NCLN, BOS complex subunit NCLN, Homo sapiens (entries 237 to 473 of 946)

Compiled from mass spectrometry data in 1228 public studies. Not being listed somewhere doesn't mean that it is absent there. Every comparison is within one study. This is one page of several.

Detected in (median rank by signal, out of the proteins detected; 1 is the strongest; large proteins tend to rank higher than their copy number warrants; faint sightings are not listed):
MCF10A cells | no. 1300 of 5600 (9 studies, middle half 1100 to 1500)
SW480 cells | no. 1400 of 6700 (8 studies, middle half 1200 to 2000)
GSC456 glioblastoma stem cells | no. 1500 of 7000 (1 study)
HK-2 cells | no. 1200 of 4600 (2 studies)
H4 neuroglioma cells | no. 1000 of 3500 (1 study)
C-28/I2 cells | no. 1100 of 3800 (1 study)
N/TERT keratinocytes | no. 1200 of 4700 (1 study)
adipocytes | no. 1100 of 3700 (2 studies, 560 to 1600)
myoblasts | no. 920 of 2700 (2 studies, 850 to 980)
NCM460 cells | no. 650 of 1300 (1 study)
NCI-H660 cells | no. 1700 of 9500 (1 study)
KG-1a cells | no. 1400 of 6000 (1 study)
SNU-C5 cells (Homo sapiens with Escherichia coli) | no. 1700 of 9100 (1 study)
bronchial epithelial cells (Homo sapiens with Severe acute respiratory syndrome coronavirus 2) | no. 1300 of 5400 (1 study)
ovarian tumor | no. 1500 of 7300 (3 studies, 710 to 1600)
A431 cells | no. 1400 of 6200 (4 studies, 660 to 1600)
colon organoids | no. 1300 of 5400 (2 studies, 1100 to 1500)
stem cell-derived cerebral organoids | no. 1300 of 5600 (1 study)
THP-1 macrophages | no. 1200 of 4800 (8 studies, middle half 940 to 1700)
BE(2)-C cells | no. 1300 of 5400 (2 studies, 1100 to 1500)
cartilage chondrocytes | no. 1000 of 3100 (1 study)
NBL-S cells | no. 1100 of 3900 (1 study)
lentoid bodies | no. 1700 of 8700 (1 study)
RKO cells | no. 1300 of 5200 (9 studies, middle half 1200 to 1700)
placental villi | no. 1000 of 3200 (1 study)
LPS141 cells | no. 1500 of 6600 (1 study)
THP-1 cells (Homo sapiens with Semliki Forest virus) | no. 1300 of 4900 (1 study)
HFFF2 cells (Homo sapiens with Human betaherpesvirus 5) | no. 1500 of 6800 (1 study)
HepG2 cells | no. 1400 of 6000 (20 studies, middle half 1300 to 1600)
Ramos cells | no. 1300 of 5500 (4 studies, 1300 to 1600)
TEX cells | no. 1500 of 6800 (1 study)
PNT1A cells | no. 1300 of 5300 (1 study)
mesenchymal stem cells | no. 1300 of 4800 (4 studies, 820 to 2400)
right ventricle myocardium | no. 930 of 2600 (1 study)
HMC3 cells | no. 1600 of 8100 (2 studies, 1300 to 1900)
meninges | no. 1000 of 3100 (1 study)
KBM-7 cells | no. 1600 of 7500 (1 study)
RD cells | no. 1600 of 7700 (2 studies, 1100 to 2100)
entorhinal cortex | no. 1300 of 4800 (1 study)
SK-HEP-1 cells | no. 1100 of 3600 (1 study)
NCI-H1975 cells | no. 1400 of 5500 (2 studies, 1200 to 1500)
JHOC-5 cells | no. 1500 of 6900 (2 studies, 1100 to 1900)
monocytes (Homo sapiens with Zika virus) | no. 980 of 2800 (1 study)
low-grade serous ovarian cancer cells | no. 1100 of 3400 (1 study)
EOL-1 cells | no. 1400 of 5900 (1 study)
pheochromocytoma cells | no. 1100 of 3600 (1 study)
ML-2 cells | no. 1400 of 5800 (1 study)
bronchoalveolar lavage fluid | no. 1200 of 4600 (1 study)
Capan-2 cells | no. 1300 of 4900 (1 study)
skin organoid epidermis | no. 1600 of 7100 (1 study)
pancreatic tumor | no. 1600 of 7600 (3 studies, 1500 to 2000)
LNCaP AI cells | no. 1500 of 6700 (1 study)
OKF6/TERT1 cells | no. 1200 of 4100 (1 study)
neuroepithelial stem cells | no. 1100 of 3200 (1 study)
RD cells (Homo sapiens with Enterovirus A71) | no. 950 of 2600 (1 study)
cervical squamous cell carcinoma cells | no. 1500 of 6300 (1 study)
92-1 cells | no. 1000 of 2900 (1 study)
bone marrow mesenchymal stromal cells | no. 1300 of 4800 (2 studies, 1000 to 1600)
brain endothelial cells | no. 1700 of 8500 (1 study)
BT-20 cells | no. 1500 of 6000 (2 studies, 1000 to 1900)
HUVEC | no. 1500 of 6300 (6 studies, 520 to 2000)
hepatocytes | no. 1100 of 3500 (7 studies, 740 to 1800)
thyroid gland | no. 1200 of 4100 (2 studies, 840 to 1600)
cardiac endothelial cells | no. 1700 of 8400 (1 study)
CA1 region of hippocampus | no. 1400 of 5300 (1 study)
midbrain organoids | no. 1500 of 6300 (1 study)
LGG275 astrocytoma cells | no. 1400 of 5300 (1 study)
AMO-1 cells | no. 1400 of 5300 (1 study)
SK-N-BE(2)-C cells | no. 1300 of 4700 (1 study)
liver endothelial cells | no. 1700 of 8400 (1 study)
MIA PaCa-2 cells | no. 1500 of 6100 (9 studies, middle half 1300 to 1800)
SK-MEL-147 cells | no. 1700 of 8000 (1 study)
lung endothelial cells | no. 1800 of 8500 (1 study)
SNU-C5 cells | no. 1700 of 8000 (1 study)
SW1990 cells | no. 1600 of 7000 (1 study)
BLM cells | no. 1700 of 7700 (1 study)
OCI-AML2 cells | no. 1400 of 5200 (2 studies, 1200 to 1500)
pluripotent stem cells | no. 1400 of 5600 (1 study)
retinal pigment epithelium | no. 1600 of 7100 (1 study)
astrocytes (Homo sapiens with Human immunodeficiency virus 1 with Severe acute respiratory syndrome coronavirus 2) | no. 1400 of 5600 (1 study)
differentiated neural progenitor cells | no. 1500 of 5900 (1 study)
kidney endothelial cells | no. 1800 of 8500 (1 study)
MNT-1 cells | no. 1500 of 5800 (2 studies, 920 to 2000)
CD8+ CAR-T cells | no. 1500 of 6400 (1 study)
KG-1 cells | no. 1500 of 6000 (1 study)
EGI-1 cells | no. 1500 of 5800 (1 study)
ERα-CALUX cells | no. 1300 of 4700 (1 study)
OV81.2 cells | no. 1600 of 7200 (1 study)
peripheral blood leukocytes | no. 1200 of 4100 (1 study)
glioblastoma cells | no. 1600 of 6400 (5 studies, 970 to 1800)
RT-112 cells | no. 980 of 2600 (1 study)
adrenal medulla | no. 960 of 2400 (1 study)
peripheral blood leukemia cells | no. 1500 of 5600 (3 studies, 1300 to 1600)
breast tumor | no. 1200 of 4100 (7 studies, 800 to 2500)
AC16 cells | no. 1600 of 6500 (2 studies, 1300 to 1800)
gingival epithelial cells | no. 660 of 1100 (1 study)
HUVEC-CS cells | no. 1500 of 5900 (1 study)
MM6 cells | no. 1500 of 5900 (1 study)
NCH82 cells | no. 990 of 2600 (1 study)
podocytes | no. 1000 of 2900 (1 study)
PC-3 cells | no. 1500 of 5800 (10 studies, middle half 1300 to 1600)
astrocytes (Homo sapiens with Severe acute respiratory syndrome coronavirus 2) | no. 1500 of 5600 (1 study)
NT2 cells | no. 1500 of 6100 (2 studies)
LM3 cells | no. 1400 of 5300 (1 study)
Ewing sarcoma cells | no. 1700 of 7300 (1 study)
Panc-1 cells | no. 1600 of 6600 (5 studies, 1000 to 2200)
fibroblasts (Homo sapiens with Murine respirovirus) | no. 1700 of 7300 (1 study)
SK-MEL-2 cells | no. 1600 of 6600 (1 study)
MOLM-13 cells | no. 1400 of 4800 (4 studies, 860 to 1600)
SKOV3-IP1 cells | no. 1600 of 6300 (1 study)
NALM-6 cells | no. 1800 of 8100 (1 study)
embryonic stem cells | no. 1700 of 7100 (6 studies, 490 to 2600)
HCT116 cells | no. 1500 of 5600 (30 studies, middle half 1300 to 1600)
liver metastasis | no. 1700 of 7000 (1 study)
liver microtissues | no. 720 of 1300 (1 study)
HLE-B3 cells | no. 1300 of 4600 (1 study)
HEK293 cells | no. 1500 of 5900 (48 studies, middle half 1300 to 1800)
liver | no. 1400 of 4700 (20 studies, middle half 1200 to 1800)
K562 cells | no. 1600 of 6200 (20 studies, middle half 1100 to 1700)
CD4+ T cells | no. 1700 of 7700 (2 studies, 670 to 2800)
A549 cells | no. 1600 of 6300 (26 studies, middle half 1400 to 2000)
A375 cells | no. 1500 of 5900 (12 studies, middle half 1200 to 2100)
KGN cells | no. 1300 of 4100 (3 studies, 1100 to 1500)
blastocyst | no. 1500 of 5800 (1 study)
colon mucosa | no. 1300 of 4600 (2 studies, 1000 to 1700)
iPSC-derived cardiomyocytes | no. 1500 of 6000 (7 studies, 1300 to 2700)
OCI-AML5 cells | no. 1500 of 5900 (1 study)
LNCaP cells | no. 1400 of 5000 (8 studies, middle half 1000 to 1500)
lung tumor | no. 1400 of 4700 (5 studies, 1000 to 2400)
SW620 cells | no. 1600 of 6700 (4 studies, 900 to 2200)
Mono-Mac-6 cells | no. 1600 of 6000 (1 study)
iPSC-derived astrocytes (Homo sapiens with JC polyomavirus) | no. 1800 of 7600 (1 study)
THP-1 cells | no. 1300 of 4400 (17 studies, middle half 1100 to 1600)
prostate cancer organoids | no. 1700 of 7100 (1 study)
cholangiocytes | no. 1800 of 7500 (1 study)
hCMEC/D3 cells | no. 1500 of 5500 (2 studies, 940 to 2100)
esophagus | no. 1400 of 4600 (4 studies, 780 to 2000)
Caco-2 cells (Homo sapiens with Severe acute respiratory syndrome coronavirus 2) | no. 1400 of 5100 (4 studies, 1200 to 3200)
MCF7-TR cells | no. 1100 of 3100 (1 study)
HFF-1 cells | no. 1400 of 4700 (4 studies, 1000 to 1500)
pancreatic stroma | no. 920 of 2000 (1 study)
colon | no. 1400 of 4400 (5 studies, 600 to 2000)
pericytes (Homo sapiens with Human immunodeficiency virus 1 with Severe acute respiratory syndrome coronavirus 2) | no. 1700 of 6500 (1 study)
cerebral organoids | no. 1700 of 6800 (5 studies, 1300 to 2000)
Jurkat cells | no. 1700 of 6500 (15 studies, middle half 1400 to 1900)
MKL-1 cells (Homo sapiens with Merkel cell polyomavirus) | no. 1300 of 3900 (1 study)
HepAD38 cells | no. 1400 of 4400 (1 study)
SK-N-BE(2) cells (Homo sapiens with Human alphaherpesvirus 3) | no. 1600 of 5600 (1 study)
Caco-2 cells | no. 1500 of 4900 (6 studies, 580 to 2400)
T47D cells | no. 1400 of 4600 (6 studies, 1100 to 2100)
iPSC-derived myoblasts | no. 1600 of 5700 (1 study)
1BR3-hTERT cells | no. 1800 of 7400 (1 study)
MDA-MB-415 cells | no. 1300 of 4000 (1 study)
U937 cells | no. 1600 of 5800 (5 studies, 1400 to 2100)
SH-SY5Y cells | no. 1800 of 7300 (14 studies, middle half 1500 to 2100)
BJ fibroblasts | no. 1100 of 2500 (1 study)
BJ-5ta cells | no. 1700 of 6400 (1 study)
hTERT RPE-1 cells | no. 1800 of 7100 (3 studies, 1500 to 2400)
SNU-423 cells | no. 1700 of 6600 (1 study)
NCI-H838 cells | no. 1200 of 3100 (1 study)
pericytes (Homo sapiens with Severe acute respiratory syndrome coronavirus 2) | no. 1700 of 6500 (1 study)
B-ALL cells | no. 910 of 1800 (1 study)
myotubes | no. 1100 of 2500 (3 studies, 560 to 1800)
patient-derived glioblastoma cells | no. 1400 of 4100 (1 study)
lung | no. 1400 of 4000 (8 studies, middle half 1200 to 1600)
coronary artery endothelial cells | no. 1200 of 3100 (3 studies, 1100 to 1700)
left ventricle myocardium | no. 1100 of 2700 (1 study)
THP-1 cells (Homo sapiens with Mycobacterium marinum) | no. 1200 of 3100 (1 study)
peripheral blood AML blasts | no. 1600 of 5500 (1 study)
temporal artery | no. 1400 of 4200 (1 study)
Expi293F cells | no. 1300 of 3400 (1 study)
SK-OV-3 cells | no. 1400 of 4400 (4 studies, 950 to 2200)
iPSC-derived macrophages | no. 1500 of 4500 (4 studies, 1200 to 2100)
metastatic pancreatic ductal adenocarcinoma tumor | no. 1800 of 7000 (1 study)
MRC-5 cells (Homo sapiens with Simian adenovirus Y25 with Severe acute respiratory syndrome coronavirus 2) | no. 1700 of 5900 (1 study)
sonicate fluid | no. 1100 of 2700 (1 study)
iPSC-derived cardiomyocyte differentiation culture | no. 1400 of 4400 (1 study)
epidermis | no. 1000 of 2300 (3 studies, 900 to 1300)
T cells | no. 1500 of 4400 (5 studies, 1300 to 2200)
MCF-7 cells | no. 1800 of 6400 (21 studies, middle half 1600 to 2300)
HEK293T cells | no. 1600 of 5500 (42 studies, middle half 1300 to 2000)
Huh-7 Lunet cells | no. 1100 of 2700 (1 study)
pancreatic tumor epithelium | no. 1200 of 3200 (1 study)
Huh7 cells (Homo sapiens with Severe acute respiratory syndrome coronavirus 2) | no. 1700 of 5900 (2 studies, 1500 to 1900)
iPSC-derived neural cells | no. 2000 of 8300 (1 study)
hepatocyte spheroids | no. 1200 of 3200 (3 studies, 1200 to 1700)
umbilical vein endothelial cells | no. 1600 of 5400 (5 studies, 830 to 2000)
NT2-D1 cells | no. 1500 of 4800 (1 study)
A549 cells (Homo sapiens with Influenza A virus) | no. 1900 of 7100 (4 studies, 1100 to 2500)
MM.1S cells | no. 1600 of 5400 (7 studies, 1200 to 2600)
HT-29 cells | no. 1900 of 7500 (5 studies, 560 to 2800)
SD-1 cells | no. 1700 of 5700 (1 study)
A375R cells | no. 1700 of 5600 (1 study)
HFF-1 cells (Homo sapiens with Monkeypox virus) | no. 1200 of 3000 (1 study)
Ishikawa cells | no. 1600 of 5400 (2 studies, 1500 to 1700)
A2780 cells | no. 1900 of 7300 (3 studies, 1400 to 3500)
kidney | no. 1500 of 4200 (4 studies, 850 to 1800)
ovarian carcinoma | no. 1500 of 4400 (1 study)
GP2d cells | no. 1800 of 6200 (1 study)
fibroblastic foci | no. 1000 of 2000 (2 studies, 760 to 1200)
SIG-M5 cells | no. 1700 of 5800 (1 study)
HFFF-TERT fibroblasts (Homo sapiens with human cytomegalovirus) | no. 1900 of 7300 (1 study)
SK-MEL-239 cells | no. 1500 of 4700 (1 study)
293T cells (Homo sapiens with Severe acute respiratory syndrome coronavirus 2) | no. 2000 of 7600 (1 study)
VCaP cells | no. 1800 of 6300 (2 studies)
cytotrophoblast progenitor cells | no. 1200 of 2900 (1 study)
transplanted colon organoids | no. 1500 of 4700 (1 study)
monocyte-derived mature dendritic cells | no. 1400 of 3900 (1 study)
SEM cells | no. 2000 of 8100 (1 study)
Hep3B2.1-7 cells | no. 1800 of 6600 (1 study)
iPSC-derived dopaminergic neurons | no. 2100 of 8800 (1 study)
SNU-387 cells | no. 1800 of 6300 (2 studies)
HEL92.1.7 cells | no. 1700 of 5800 (1 study)
MRC-5 cells | no. 1800 of 5900 (1 study)
AML cells | no. 1700 of 5800 (4 studies, 1000 to 2100)
bronchial epithelial cells | no. 1500 of 4600 (2 studies, 1300 to 1800)
293T cells | no. 1700 of 5400 (2 studies, 1400 to 2000)
SKM-1 cells | no. 1800 of 6000 (1 study)
OE19 cells | no. 1300 of 3200 (1 study)
UT-7 cells | no. 1800 of 5900 (1 study)
A549-ACE2 cells | no. 1700 of 5700 (3 studies, 1300 to 2100)
WaGa cells (Homo sapiens with Merkel cell polyomavirus) | no. 1500 of 4200 (1 study)
MDA-MB-231 cells | no. 1600 of 4600 (34 studies, middle half 1300 to 1800)
microglia | no. 2000 of 7200 (1 study)
NB4 cells | no. 1600 of 4900 (2 studies, 1600 to 1700)
mature monocyte-derived dendritic cells | no. 1400 of 3800 (1 study)
A549-ACE2 cells (Homo sapiens with Severe acute respiratory syndrome coronavirus 2) | no. 1700 of 5700 (3 studies, 1200 to 2100)
T24 cells | no. 1900 of 6400 (2 studies, 1300 to 2400)
HPAF-II cells | no. 1200 of 2700 (3 studies, 830 to 1700)
H1299 cells | no. 2000 of 7300 (3 studies, 1400 to 2100)
THP-1 macrophages (Homo sapiens with Vaccinia virus) | no. 2000 of 7200 (1 study)
IGROV1 cells | no. 1700 of 5200 (1 study)
RPTEC/TERT1 cells | no. 1500 of 4000 (1 study)
mature monocyte-derived dendritic cells (Homo sapiens with human herpesvirus 1) | no. 1400 of 3800 (1 study)
endothelial colony forming cells | no. 2100 of 8300 (1 study)
MEL202 R625G-DEG cells | no. 2100 of 7900 (1 study)
foreskin fibroblasts | no. 1300 of 3000 (3 studies, 1200 to 2100)